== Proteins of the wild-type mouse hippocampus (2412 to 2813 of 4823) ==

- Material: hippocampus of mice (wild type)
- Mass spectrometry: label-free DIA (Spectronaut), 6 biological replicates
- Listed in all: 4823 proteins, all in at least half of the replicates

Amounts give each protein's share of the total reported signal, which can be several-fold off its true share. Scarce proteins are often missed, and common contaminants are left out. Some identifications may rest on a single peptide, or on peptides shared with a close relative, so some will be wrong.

2412. Vcpip1 (Deubiquitinating protein VCPIP1) [23 ppm]
2413. F8a1 (40-kDa huntingtin-associated protein) [23 ppm]
2414. Ylpm1 (YLP motif-containing protein 1) [23 ppm]
2415. Lysmd2 (LysM and putative peptidoglycan-binding domain-containing protein 2) [23 ppm]
2416. Aimp2 (Aminoacyl tRNA synthase complex-interacting multifunctional protein 2) [23 ppm]
2417. Tiprl (TIP41-like protein) [23 ppm]
2418. Hcn1 (Potassium/sodium hyperpolarization-activated cyclic nucleotide-gated channel 1) [23 ppm]
2419. Mlycd (Malonyl-CoA decarboxylase, mitochondrial) [23 ppm]
2420. Trappc4 (Trafficking protein particle complex subunit 4) [23 ppm]
2421. Dlgap4 (Disks large-associated protein 4) [22 ppm]
2422. Usp24 (Ubiquitin carboxyl-terminal hydrolase 24) [22 ppm]
2423. Efl1 (Elongation factor-like GTPase 1) [22 ppm]
2424. Arl6ip1 (ADP-ribosylation factor-like protein 6-interacting protein 1) [22 ppm]
2425. Apoa4 (Apolipoprotein A-IV) [22 ppm]
2426. Larp1 (La-related protein 1) [22 ppm]
2427. Rap2a (Ras-related protein Rap-2a) [22 ppm]
2428. Dbn1 (Drebrin) [22 ppm]
2429. Pqbp1 (Polyglutamine-binding protein 1) [22 ppm]
2430. Rab11fip1 (Rab11 family-interacting protein 1) [22 ppm]
2431. Zbtb18 (Zinc finger and BTB domain-containing protein 18) [22 ppm]
2432. Mtmr9 (Myotubularin-related protein 9) [22 ppm]
2433. Pa2g4 (Proliferation-associated protein 2G4) [22 ppm]
2434. Wdr44 (WD repeat-containing protein 44) [22 ppm]
2435. Lrsam1 (E3 ubiquitin-protein ligase LRSAM1) [22 ppm]
2436. Zer1 (Protein zer-1 homolog) [22 ppm]
2437. Rpl10 (Large ribosomal subunit protein uL16) [22 ppm]
2438. Wdr11 (WD repeat-containing protein 11) [22 ppm]
2439. Dmac2l (ATP synthase subunit s, mitochondrial) [22 ppm]
2440. Lars2 (Probable leucine--tRNA ligase, mitochondrial) [22 ppm]
2441. Ddi2 (Protein DDI1 homolog 2) [22 ppm]
2442. Uqcr11 (Cytochrome b-c1 complex subunit 10) [22 ppm]
2443. Upf2 (Regulator of nonsense transcripts 2) [22 ppm]
2444. RO60 (RNA-binding protein Ro60) [22 ppm]
2445. Carm1 (Histone-arginine methyltransferase CARM1) [22 ppm]
2446. Coq3 (Ubiquinone biosynthesis O-methyltransferase, mitochondrial) [22 ppm]
2447. Preb (Guanine nucleotide-exchange factor SEC12) [22 ppm]
2448. Pank4 (4'-phosphopantetheine phosphatase) [22 ppm]
2449. Arl15 (ADP-ribosylation factor-like protein 15) [22 ppm]
2450. Acsf3 (Malonate--CoA ligase ACSF3, mitochondrial) [22 ppm]
2451. Wdr45 (WD repeat domain phosphoinositide-interacting protein 4) [22 ppm]
2452. Pcbp3 (Poly(rC)-binding protein 3) [22 ppm]
2453. U2surp (U2 snRNP-associated SURP motif-containing protein) [22 ppm]
2454. Ccar1 (Cell division cycle and apoptosis regulator protein 1) [22 ppm]
2455. Ctps1 (CTP synthase 1) [22 ppm]
2456. Csnk1d (Casein kinase I isoform delta) [22 ppm]
2457. Lamtor1 (Ragulator complex protein LAMTOR1) [22 ppm]
2458. Nup155 (Nuclear pore complex protein Nup155) [22 ppm]
2459. Pea15 (Astrocytic phosphoprotein PEA-15) [22 ppm]
2460. Map3k5 (Mitogen-activated protein kinase kinase kinase 5) [22 ppm]
2461. Elmod1 (ELMO domain-containing protein 1) [22 ppm]
2462. Cmas (N-acylneuraminate cytidylyltransferase) [22 ppm]
2463. Svop (Synaptic vesicle 2-related protein) [22 ppm]
2464. Vps52 (Vacuolar protein sorting-associated protein 52 homolog) [22 ppm]
2465. Sars2 (Serine--tRNA ligase, mitochondrial) [22 ppm]
2466. Spart (Spartin) [22 ppm]
2467. Sumo1 (Small ubiquitin-related modifier 1) [22 ppm]
2468. Snrpd1 (Small nuclear ribonucleoprotein Sm D1) [22 ppm]
2469. Chmp2b (Charged multivesicular body protein 2b) [21 ppm]
2470. Gmpr2 (GMP reductase 2) [21 ppm]
2471. Fgb (Fibrinogen beta chain) [21 ppm]
2472. Fhl2 (Four and a half LIM domains protein 2) [21 ppm]
2473. Gnal (Guanine nucleotide-binding protein G(olf) subunit alpha) [21 ppm]
2474. Selenom (Selenoprotein M) [21 ppm]
2475. Cul4a (Cullin-4A) [21 ppm]
2476. Ndrg4 (Protein NDRG4) [21 ppm]
2477. Trmt112 (Multifunctional methyltransferase subunit TRM112-like protein) [21 ppm]
2478. Eci2 (Enoyl-CoA delta isomerase 2) [21 ppm]
2479. Agpat5 (1-acyl-sn-glycerol-3-phosphate acyltransferase epsilon) [21 ppm]
2480. Mark1 (Serine/threonine-protein kinase MARK1) [21 ppm]
2481. Lman2l (VIP36-like protein) [21 ppm]
2482. Cacna1a (Voltage-dependent P/Q-type calcium channel subunit alpha-1A) [21 ppm]
2483. Znf207 (BUB3-interacting and GLEBS motif-containing protein ZNF207) [21 ppm]
2484. Ppp2r2d (Serine/threonine-protein phosphatase 2A 55 kDa regulatory subunit B delta isoform) [21 ppm]
2485. Tinagl1 (Tubulointerstitial nephritis antigen-like) [21 ppm]
2486. Zmat2 (Zinc finger matrin-type protein 2) [21 ppm]
2487. Tnpo1 (Transportin-1) [21 ppm]
2488. Rgs6 (Regulator of G-protein signaling 6) [21 ppm]
2489. Rab30 (Ras-related protein Rab-30) [21 ppm]
2490. Q9CYI0 (Protein Njmu-R1) [21 ppm]
2491. Lclat1 (Lysocardiolipin acyltransferase 1) [21 ppm]
2492. Lrrc20 (Leucine-rich repeat-containing protein 20) [21 ppm]
2493. Dnal1 (Dynein axonemal light chain 1) [21 ppm]
2494. Nsmf (NMDA receptor synaptonuclear signaling and neuronal migration factor) [21 ppm]
2495. Tmed10 (Transmembrane emp24 domain-containing protein 10) [21 ppm]
2496. Lamp1 (Lysosome-associated membrane glycoprotein 1) [21 ppm]
2497. Sh2d5 (SH2 domain-containing protein 5) [21 ppm]
2498. Ppp2cb (Serine/threonine-protein phosphatase 2A catalytic subunit beta isoform) [21 ppm]
2499. Amdhd2 (N-acetylglucosamine-6-phosphate deacetylase) [21 ppm]
2500. Capzb (F-actin-capping protein subunit beta) [21 ppm]
2501. Zyx (Zyxin) [21 ppm]
2502. Eml4 (Echinoderm microtubule-associated protein-like 4) [21 ppm]
2503. Apbb1 (Amyloid beta precursor protein binding family B member 1) [21 ppm]
2504. Ssbp1 (Single-stranded DNA-binding protein, mitochondrial) [21 ppm]
2505. Pkib (cAMP-dependent protein kinase inhibitor beta) [21 ppm]
2506. Cltb (Clathrin light chain B) [21 ppm]
2507. Slc4a10 (Sodium-driven chloride bicarbonate exchanger) [21 ppm]
2508. Sdhc (Succinate dehydrogenase cytochrome b560 subunit, mitochondrial) [21 ppm]
2509. Stat4 (Signal transducer and activator of transcription 4) [20 ppm]
2510. Chp1 (Calcineurin B homologous protein 1) [20 ppm]
2511. Nudt16 (U8 snoRNA-decapping enzyme) [20 ppm]
2512. Fn3k (Fructosamine-3-kinase) [20 ppm]
2513. Babam1 (BRISC and BRCA1-A complex member 1) [20 ppm]
2514. Eif3m (Eukaryotic translation initiation factor 3 subunit M) [20 ppm]
2515. Serpinh1 (Serpin H1) [20 ppm]
2516. Serbp1 (SERPINE1 mRNA-binding protein 1) [20 ppm]
2517. Rbp1 (Retinol-binding protein 1) [20 ppm]
2518. Smyd5 (Protein-lysine N-trimethyltransferase SMYD5) [20 ppm]
2519. Gsdme (Gasdermin-E) [20 ppm]
2520. Apip (Methylthioribulose-1-phosphate dehydratase) [20 ppm]
2521. Sgsm1 (Small G protein signaling modulator 1) [20 ppm]
2522. Crbn (Protein cereblon) [20 ppm]
2523. Nlgn1 (Neuroligin-1) [20 ppm]
2524. Lyplal1 (Lysophospholipase-like protein 1) [20 ppm]
2525. Apba2 (Amyloid-beta A4 precursor protein-binding family A member 2) [20 ppm]
2526. Btbd8 (BTB/POZ domain-containing protein 8) [20 ppm]
2527. Ppa2 (Inorganic pyrophosphatase 2, mitochondrial) [20 ppm]
2528. Mug1 (Murinoglobulin-1) [20 ppm]
2529. Ndufaf3 (NADH dehydrogenase [ubiquinone] 1 alpha subcomplex assembly factor 3) [20 ppm]
2530. Pex5 (Peroxisomal targeting signal 1 receptor) [20 ppm]
2531. Mri1 (Methylthioribose-1-phosphate isomerase) [20 ppm]
2532. Guk1 (Guanylate kinase) [20 ppm]
2533. Rgs7bp (Regulator of G-protein signaling 7-binding protein) [20 ppm]
2534. Ubqln4 (Ubiquilin-4) [20 ppm]
2535. Tk2 (Thymidine kinase 2, mitochondrial) [20 ppm]
2536. Tmem63b (Mechanosensitive cation channel TMEM63B) [20 ppm]
2537. Palm (Paralemmin-1) [20 ppm]
2538. Anp32b (Acidic leucine-rich nuclear phosphoprotein 32 family member B) [20 ppm]
2539. Tmem126a (Transmembrane protein 126A) [20 ppm]
2540. Rbmxl1 (RNA binding motif protein, X-linked-like-1) [20 ppm]
2541. Desi1 (Desumoylating isopeptidase 1) [20 ppm]
2542. Arl1 (ADP-ribosylation factor-like protein 1) [20 ppm]
2543. Cacng3 (Voltage-dependent calcium channel gamma-3 subunit) [20 ppm]
2544. Ccdc25 (Coiled-coil domain-containing protein 25) [20 ppm]
2545. Amt (Aminomethyltransferase, mitochondrial) [20 ppm]
2546. Ache (Acetylcholinesterase) [20 ppm]
2547. Ubtf (Nucleolar transcription factor 1) [20 ppm]
2548. Mcat (Malonyl-CoA-acyl carrier protein transacylase, mitochondrial) [20 ppm]
2549. Ssrp1 (FACT complex subunit SSRP1) [20 ppm]
2550. Lamtor5 (Ragulator complex protein LAMTOR5) [20 ppm]
2551. Ddhd1 (Phospholipase DDHD1) [20 ppm]
2552. Hmgcl (Hydroxymethylglutaryl-CoA lyase, mitochondrial) [20 ppm]
2553. Rem2 (GTP-binding protein REM 2) [20 ppm]
2554. Mrpl22 (Large ribosomal subunit protein uL22m) [20 ppm]
2555. Slc44a2 (Choline transporter-like protein 2) [20 ppm]
2556. Sbds (Ribosome maturation protein SBDS) [19 ppm]
2557. Myadm (Myeloid-associated differentiation marker) [19 ppm]
2558. Mobp (Myelin-associated oligodendrocyte basic protein) [19 ppm]
2559. Hip1 (Huntingtin-interacting protein 1) [19 ppm]
2560. Atp8a1 (Phospholipid-transporting ATPase IA) [19 ppm]
2561. Nolc1 (Nucleolar and coiled-body phosphoprotein 1) [19 ppm]
2562. Tmem35a (Novel acetylcholine receptor chaperone) [19 ppm]
2563. Adcy5 (Adenylate cyclase type 5) [19 ppm]
2564. Pgbd5 (PiggyBac transposable element-derived protein 5) [19 ppm]
2565. Ptcd3 (Small ribosomal subunit protein mS39) [19 ppm]
2566. Mios (GATOR2 complex protein MIOS) [19 ppm]
2567. Oxsm (3-oxoacyl-[acyl-carrier-protein] synthase, mitochondrial) [19 ppm]
2568. Mt-Cyb (Cytochrome b) [19 ppm]
2569. Gabrb1 (Gamma-aminobutyric acid receptor subunit beta-1) [19 ppm]
2570. Daam1 (Disheveled-associated activator of morphogenesis 1) [19 ppm]
2571. Fhl1 (Four and a half LIM domains protein 1) [19 ppm]
2572. Thsd7a (Thrombospondin type-1 domain-containing protein 7A) [19 ppm]
2573. Scyl1 (N-terminal kinase-like protein) [19 ppm]
2574. Nudcd2 (NudC domain-containing protein 2) [19 ppm]
2575. Crhbp (Corticotropin-releasing factor-binding protein) [19 ppm]
2576. Rras2 (Ras-related protein R-Ras2) [19 ppm]
2577. Tcp11l1 (T-complex protein 11-like protein 1) [19 ppm]
2578. Ttc39c (Tetratricopeptide repeat protein 39C) [19 ppm]
2579. Adissp (Adipose-secreted signaling protein) [19 ppm]
2580. Pdlim5 (PDZ and LIM domain protein 5) [19 ppm]
2581. Cdk14 (Cyclin-dependent kinase 14) [19 ppm]
2582. Marcksl1 (MARCKS-related protein) [19 ppm]
2583. Pdlim1 (PDZ and LIM domain protein 1) [19 ppm]
2584. Tmem33 (Transmembrane protein 33) [19 ppm]
2585. Dock9 (Dedicator of cytokinesis protein 9) [19 ppm]
2586. Lamtor2 (Ragulator complex protein LAMTOR2) [19 ppm]
2587. Ap3m1 (AP-3 complex subunit mu-1) [19 ppm]
2588. Dguok (Deoxyguanosine kinase, mitochondrial) [19 ppm]
2589. Dnajc8 (DnaJ homolog subfamily C member 8) [19 ppm]
2590. Ankfy1 (Rabankyrin-5) [19 ppm]
2591. Pdcd6 (Programmed cell death protein 6) [19 ppm]
2592. Spryd7 (SPRY domain-containing protein 7) [19 ppm]
2593. Dhdh (Trans-1,2-dihydrobenzene-1,2-diol dehydrogenase) [19 ppm]
2594. Hint3 (Adenosine 5'-monophosphoramidase HINT3) [19 ppm]
2595. Anln (Anillin) [19 ppm]
2596. Cul2 (Cullin-2) [19 ppm]
2597. Dag1 (Dystroglycan 1) [19 ppm]
2598. Vcam1 (Vascular cell adhesion protein 1) [19 ppm]
2599. Bri3bp (BRI3-binding protein) [19 ppm]
2600. Nrbp1 (Nuclear receptor-binding protein) [19 ppm]
2601. Uap1 (UDP-N-acetylhexosamine pyrophosphorylase) [19 ppm]
2602. Otud6b (Deubiquitinase OTUD6B) [19 ppm]
2603. Cpt2 (Carnitine O-palmitoyltransferase 2, mitochondrial) [19 ppm]
2604. Plekhg5 (Pleckstrin homology domain-containing family G member 5) [19 ppm]
2605. Sec61b (Protein transport protein Sec61 subunit beta) [19 ppm]
2606. Psmg1 (Proteasome assembly chaperone 1) [19 ppm]
2607. Lrp1b (Low-density lipoprotein receptor-related protein 1B) [19 ppm]
2608. Dis3l2 (DIS3-like exonuclease 2) [19 ppm]
2609. Ddhd2 (Triacylglycerol hydrolase DDHD2) [19 ppm]
2610. Ktn1 (Kinectin) [19 ppm]
2611. Dcun1d1 (DCN1-like protein 1) [19 ppm]
2612. Cavin1 (Caveolae-associated protein 1) [19 ppm]
2613. Fdx2 (Ferredoxin-2, mitochondrial) [19 ppm]
2614. Mprip (Myosin phosphatase Rho-interacting protein) [18 ppm]
2615. Stt3b (Dolichyl-diphosphooligosaccharide--protein glycosyltransferase subunit STT3B) [18 ppm]
2616. Mier1 (Mesoderm induction early response protein 1) [18 ppm]
2617. Gdi2 (Rab GDP dissociation inhibitor beta) [18 ppm]
2618. Stim2 (Stromal interaction molecule 2) [18 ppm]
2619. Arih1 (E3 ubiquitin-protein ligase ARIH1) [18 ppm]
2620. Ncam2 (Neural cell adhesion molecule 2) [18 ppm]
2621. Rwdd4 (RWD domain-containing protein 4) [18 ppm]
2622. Mrps27 (Small ribosomal subunit protein mS27) [18 ppm]
2623. Numa1 (Nuclear mitotic apparatus protein 1) [18 ppm]
2624. Rnf7 (RING-box protein 2) [18 ppm]
2625. Isoc1 (Isochorismatase domain-containing protein 1) [18 ppm]
2626. Huwe1 (E3 ubiquitin-protein ligase HUWE1) [18 ppm]
2627. Tcea1 (Transcription elongation factor A protein 1) [18 ppm]
2628. Tbce (Tubulin-specific chaperone E) [18 ppm]
2629. Babam2 (BRISC and BRCA1-A complex member 2) [18 ppm]
2630. Tm9sf2 (Transmembrane 9 superfamily member 2) [18 ppm]
2631. Ntrk2 (BDNF/NT-3 growth factors receptor) [18 ppm]
2632. Stt3a (Dolichyl-diphosphooligosaccharide--protein glycosyltransferase subunit STT3A) [18 ppm]
2633. Ppp1r14c (Protein phosphatase 1 regulatory subunit 14C) [18 ppm]
2634. Mocs2 (Molybdopterin synthase sulfur carrier subunit) [18 ppm]
2635. Wasf2 (Actin-binding protein WASF2) [18 ppm]
2636. Umps (Uridine 5'-monophosphate synthase) [18 ppm]
2637. Atg9a (Autophagy-related protein 9A) [18 ppm]
2638. Plgrkt (Plasminogen receptor (KT)) [18 ppm]
2639. Metap2 (Methionine aminopeptidase 2) [18 ppm]
2640. Faf2 (FAS-associated factor 2) [18 ppm]
2641. Itm2c (Integral membrane protein 2C) [18 ppm]
2642. Get4 (Golgi to ER traffic protein 4 homolog) [18 ppm]
2643. Cacna1b (Voltage-dependent N-type calcium channel subunit alpha-1B) [18 ppm]
2644. Ubxn1 (UBX domain-containing protein 1) [18 ppm]
2645. Mrrf (Ribosome-recycling factor, mitochondrial) [18 ppm]
2646. Pomgnt2 (Protein O-linked-mannose beta-1,4-N-acetylglucosaminyltransferase 2) [18 ppm]
2647. Tab1 (TGF-beta-activated kinase 1 and MAP3K7-binding protein 1) [18 ppm]
2648. Ctif (CBP80/20-dependent translation initiation factor) [18 ppm]
2649. Gabra5 (Gamma-aminobutyric acid receptor subunit alpha-5) [18 ppm]
2650. Isyna1 (Inositol-3-phosphate synthase 1) [18 ppm]
2651. Tmem43 (Transmembrane protein 43) [18 ppm]
2652. Kcna4 (Potassium voltage-gated channel subfamily A member 4) [18 ppm]
2653. Tbc1d13 (TBC1 domain family member 13) [18 ppm]
2654. Kcnj10 (ATP-sensitive inward rectifier potassium channel 10) [18 ppm]
2655. Nop56 (Nucleolar protein 56) [18 ppm]
2656. Eif3k (Eukaryotic translation initiation factor 3 subunit K) [18 ppm]
2657. Sltm (SAFB-like transcription modulator) [18 ppm]
2658. Spryd4 (SPRY domain-containing protein 4) [18 ppm]
2659. Timm22 (Mitochondrial import inner membrane translocase subunit Tim22) [18 ppm]
2660. Tsc2 (Tuberin) [18 ppm]
2661. Rdh11 (Retinol dehydrogenase 11) [18 ppm]
2662. Chmp5 (Charged multivesicular body protein 5) [18 ppm]
2663. Ttc1 (Tetratricopeptide repeat protein 1) [18 ppm]
2664. Pigs (GPI-anchor transamidase component PIGS) [18 ppm]
2665. Rprd1b (Regulation of nuclear pre-mRNA domain-containing protein 1B) [18 ppm]
2666. Ddx3y (ATP-dependent RNA helicase DDX3Y) [18 ppm]
2667. Pacsin3 (Protein kinase C and casein kinase II substrate protein 3) [17 ppm]
2668. Cyb5r1 (NADH-cytochrome b5 reductase 1) [17 ppm]
2669. Ipo5 (Importin-5) [17 ppm]
2670. Plcb1 (1-phosphatidylinositol 4,5-bisphosphate phosphodiesterase beta-1) [17 ppm]
2671. Mrpl18 (Large ribosomal subunit protein uL18m) [17 ppm]
2672. Rcc1 (Regulator of chromosome condensation) [17 ppm]
2673. Snf8 (Vacuolar-sorting protein SNF8) [17 ppm]
2674. H1-3 (Histone H1.3) [17 ppm]
2675. Reep5 (Receptor expression-enhancing protein 5) [17 ppm]
2676. Rab8a (Ras-related protein Rab-8A) [17 ppm]
2677. Chn1 (N-chimaerin) [17 ppm]
2678. Mrpl11 (Large ribosomal subunit protein uL11m) [17 ppm]
2679. Tmx1 (Thioredoxin-related transmembrane protein 1) [17 ppm]
2680. Cnr1 (Cannabinoid receptor 1) [17 ppm]
2681. Wbp11 (WW domain-binding protein 11) [17 ppm]
2682. Peak1 (Inactive tyrosine-protein kinase PEAK1) [17 ppm]
2683. Ccdc93 (Coiled-coil domain-containing protein 93) [17 ppm]
2684. Bltp1 (Bridge-like lipid transfer protein family member 1) [17 ppm]
2685. Ccdc177 (Coiled-coil domain-containing protein 177) [17 ppm]
2686. Clic6 (Chloride intracellular channel protein 6) [17 ppm]
2687. Hspbp1 (Hsp70-binding protein 1) [17 ppm]
2688. Gns (N-acetylglucosamine-6-sulfatase) [17 ppm]
2689. Trappc14 (Trafficking protein particle complex subunit 14) [17 ppm]
2690. Ptprj (Receptor-type tyrosine-protein phosphatase eta) [17 ppm]
2691. Znrd2 (Protein ZNRD2) [17 ppm]
2692. Nectin4 (Nectin-4) [17 ppm]
2693. Hsd17b11 (Estradiol 17-beta-dehydrogenase 11) [17 ppm]
2694. Adcyap1r1 (Pituitary adenylate cyclase-activating polypeptide type I receptor) [17 ppm]
2695. Cul4b (Cullin-4B) [17 ppm]
2696. Lgi2 (Leucine-rich repeat LGI family member 2) [17 ppm]
2697. Dcc (Netrin receptor DCC) [17 ppm]
2698. Uba3 (NEDD8-activating enzyme E1 catalytic subunit) [17 ppm]
2699. Thumpd1 (THUMP domain-containing protein 1) [17 ppm]
2700. Reps2 (RalBP1-associated Eps domain-containing protein 2) [17 ppm]
2701. Pcsk2 (Neuroendocrine convertase 2) [17 ppm]
2702. Hnrnpf (Heterogeneous nuclear ribonucleoprotein F) [17 ppm]
2703. Fam3c (Protein FAM3C) [17 ppm]
2704. Ddx46 (Probable ATP-dependent RNA helicase DDX46) [17 ppm]
2705. Fam241b (Protein FAM241B) [17 ppm]
2706. Tm9sf4 (Transmembrane 9 superfamily member 4) [17 ppm]
2707. Tusc2 (Tumor suppressor candidate 2) [17 ppm]
2708. Ccs (Copper chaperone for superoxide dismutase) [17 ppm]
2709. Fxyd1 (Phospholemman) [17 ppm]
2710. Selenoo (Protein adenylyltransferase SelO, mitochondrial) [17 ppm]
2711. Suox (Sulfite oxidase, mitochondrial) [17 ppm]
2712. Slc12a9 (Solute carrier family 12 member 9) [17 ppm]
2713. Wipf2 (WAS/WASL-interacting protein family member 2) [17 ppm]
2714. Kras (GTPase KRas) [17 ppm]
2715. Smarcb1 (SWI/SNF-related matrix-associated actin-dependent regulator of chromatin subfamily B member 1) [17 ppm]
2716. Elp4 (Elongator complex protein 4) [17 ppm]
2717. Igbp1 (Immunoglobulin-binding protein 1) [16 ppm]
2718. Pabpn1 (Polyadenylate-binding protein 2) [16 ppm]
2719. Csnk1e (Casein kinase I isoform epsilon) [16 ppm]
2720. Prkaa2 (5'-AMP-activated protein kinase catalytic subunit alpha-2) [16 ppm]
2721. Pde12 (2',5'-phosphodiesterase 12) [16 ppm]
2722. Ddc (Aromatic-L-amino-acid decarboxylase) [16 ppm]
2723. G3bp2 (Ras GTPase-activating protein-binding protein 2) [16 ppm]
2724. Rasgrp1 (RAS guanyl-releasing protein 1) [16 ppm]
2725. Hccs (Holocytochrome c-type synthase) [16 ppm]
2726. Kcnj3 (G protein-activated inward rectifier potassium channel 1) [16 ppm]
2727. Tbc1d10a (TBC1 domain family member 10A) [16 ppm]
2728. Lsm14a (Protein LSM14 homolog A) [16 ppm]
2729. C1qc (Complement C1q subcomponent subunit C) [16 ppm]
2730. Snrpb2 (U2 small nuclear ribonucleoprotein B'') [16 ppm]
2731. Kif5a (Kinesin heavy chain isoform 5A) [16 ppm]
2732. Bsdc1 (BSD domain-containing protein 1) [16 ppm]
2733. Trappc1 (Trafficking protein particle complex subunit 1) [16 ppm]
2734. Pcmtd1 (Protein-L-isoaspartate O-methyltransferase domain-containing protein 1) [16 ppm]
2735. Mag (Myelin-associated glycoprotein) [16 ppm]
2736. Niban2 (Protein Niban 2) [16 ppm]
2737. Ampd3 (AMP deaminase 3) [16 ppm]
2738. Mrpl41 (Large ribosomal subunit protein mL41) [16 ppm]
2739. Dgkb (Diacylglycerol kinase beta) [16 ppm]
2740. Eif1ax (Eukaryotic translation initiation factor 1A, X-chromosomal) [16 ppm]
2741. Sash1 (SAM and SH3 domain-containing protein 1) [16 ppm]
2742. Picalm (Phosphatidylinositol-binding clathrin assembly protein) [16 ppm]
2743. Epb41l1 (Band 4.1-like protein 1) [16 ppm]
2744. Ppip5k2 (Inositol hexakisphosphate and diphosphoinositol-pentakisphosphate kinase 2) [16 ppm]
2745. Mrpl39 (Large ribosomal subunit protein mL39) [16 ppm]
2746. Tdrkh (Tudor and KH domain-containing protein) [16 ppm]
2747. Rufy1 (RUN and FYVE domain-containing protein 1) [16 ppm]
2748. Nrxn2 (Neurexin-2) [16 ppm]
2749. Lamp2 (Lysosome-associated membrane glycoprotein 2) [16 ppm]
2750. C1qtnf4 (Complement C1q tumor necrosis factor-related protein 4) [16 ppm]
2751. Npc2 (NPC intracellular cholesterol transporter 2) [16 ppm]
2752. Ccnyl1 (Cyclin-Y-like protein 1) [16 ppm, seen in 5 of 6]
2753. Adgrb1 (Adhesion G protein-coupled receptor B1) [16 ppm]
2754. Ppp6r1 (Serine/threonine-protein phosphatase 6 regulatory subunit 1) [16 ppm]
2755. Qrsl1 (Glutamyl-tRNA(Gln) amidotransferase subunit A, mitochondrial) [16 ppm]
2756. Endog (Endonuclease G, mitochondrial) [16 ppm]
2757. Nt5m (5'(3')-deoxyribonucleotidase, mitochondrial) [16 ppm]
2758. Lama5 (Laminin subunit alpha-5) [16 ppm]
2759. Dhrs7b (Dehydrogenase/reductase SDR family member 7B) [16 ppm]
2760. Ctbp2 (C-terminal-binding protein 2) [16 ppm]
2761. Slc7a10 (Asc-type amino acid transporter 1) [16 ppm]
2762. Elmo2 (Engulfment and cell motility protein 2) [16 ppm]
2763. Arl6 (ADP-ribosylation factor-like protein 6) [16 ppm]
2764. Camk1 (Calcium/calmodulin-dependent protein kinase type 1) [16 ppm]
2765. Bckdk (Branched-chain alpha-ketoacid dehydrogenase kinase) [16 ppm]
2766. Katnal1 (Katanin p60 ATPase-containing subunit A-like 1) [16 ppm]
2767. Bcap31 (B-cell receptor-associated protein 31) [16 ppm]
2768. Ptbp1 (Polypyrimidine tract-binding protein 1) [16 ppm]
2769. Kcnq2 (Potassium voltage-gated channel subfamily KQT member 2) [16 ppm]
2770. Tecpr1 (Tectonin beta-propeller repeat-containing protein 1) [16 ppm]
2771. Ptprg (Receptor-type tyrosine-protein phosphatase gamma) [16 ppm]
2772. Rbbp7 (Histone-binding protein RBBP7) [16 ppm]
2773. Aifm3 (Apoptosis-inducing factor 3) [16 ppm]
2774. Camk2d (Calcium/calmodulin-dependent protein kinase type II subunit delta) [16 ppm]
2775. Rps27a (Ubiquitin-ribosomal protein eS31 fusion protein) [16 ppm]
2776. Slc22a17 (Solute carrier family 22 member 17) [16 ppm]
2777. Gng13 (Guanine nucleotide-binding protein G(I)/G(S)/G(O) subunit gamma-13) [16 ppm]
2778. Tstd3 (Thiosulfate sulfurtransferase/rhodanese-like domain-containing protein 3) [16 ppm]
2779. Scrg1 (Scrapie-responsive protein 1) [16 ppm]
2780. Skic8 (Superkiller complex protein 8) [15 ppm]
2781. Mt2 (Metallothionein-2) [15 ppm]
2782. Stat1 (Signal transducer and activator of transcription 1) [15 ppm]
2783. Ube2r2 (Ubiquitin-conjugating enzyme E2 R2) [15 ppm]
2784. Maip1 (m-AAA protease-interacting protein 1, mitochondrial) [15 ppm]
2785. Cbarp (Voltage-dependent calcium channel beta subunit-associated regulatory protein) [15 ppm]
2786. Sdhd (Succinate dehydrogenase [ubiquinone] cytochrome b small subunit, mitochondrial) [15 ppm]
2787. Aldh3b1 (Aldehyde dehydrogenase family 3 member B1) [15 ppm]
2788. Snrpc (U1 small nuclear ribonucleoprotein C) [15 ppm]
2789. Fkbp15 (FK506-binding protein 15) [15 ppm]
2790. Grk3 (G protein-coupled receptor kinase 3) [15 ppm]
2791. Cacng2 (Voltage-dependent calcium channel gamma-2 subunit) [15 ppm]
2792. Dtd1 (D-aminoacyl-tRNA deacylase 1) [15 ppm]
2793. Orc5 (Origin recognition complex subunit 5) [15 ppm]
2794. Jup (Junction plakoglobin) [15 ppm]
2795. Rassf4 (Ras association domain-containing protein 4) [15 ppm]
2796. Stk32c (Serine/threonine-protein kinase 32C) [15 ppm]
2797. Rtn4r (Reticulon-4 receptor) [15 ppm]
2798. Snx16 (Sorting nexin-16) [15 ppm]
2799. Hdac2 (Histone deacetylase 2) [15 ppm]
2800. Slc39a10 (Zinc transporter ZIP10) [15 ppm]
2801. Efnb3 (Ephrin-B3) [15 ppm]
2802. Psmf1 (Proteasome inhibitor PI31 subunit) [15 ppm]
2803. Rpl36a (Large ribosomal subunit protein eL42) [15 ppm]
2804. Srsf6 (Serine/arginine-rich splicing factor 6) [15 ppm]
2805. Jak1 (Tyrosine-protein kinase JAK1) [15 ppm]
2806. Ppm1g (Protein phosphatase 1G) [15 ppm]
2807. Acbd3 (Golgi resident protein GCP60) [15 ppm]
2808. Prmt8 (Protein arginine N-methyltransferase 8) [15 ppm]
2809. Cdkn1b (Cyclin-dependent kinase inhibitor 1B) [15 ppm]
2810. Ube2h (Ubiquitin-conjugating enzyme E2 H) [15 ppm]
2811. Brox (BRO1 domain-containing protein BROX) [15 ppm]
2812. Them6 (Protein THEM6) [15 ppm]
2813. Nedd4l (E3 ubiquitin-protein ligase NEDD4-like) [15 ppm]